whGRP-1 (Single-stranded nucleic acid binding protein) in Triticum aestivum

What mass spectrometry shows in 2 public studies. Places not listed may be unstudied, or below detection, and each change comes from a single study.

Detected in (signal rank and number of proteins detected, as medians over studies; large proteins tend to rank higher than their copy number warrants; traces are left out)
root  #2400 of 6100 (1 study)
leaf  #2400 of 4100 (1 study)

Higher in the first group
leaves of hydroponically grown wheat seedlings (cultivar Leningradskaya 6) | drought (20% PEG-6000, 8 days) vs control | 1.4x (n=3)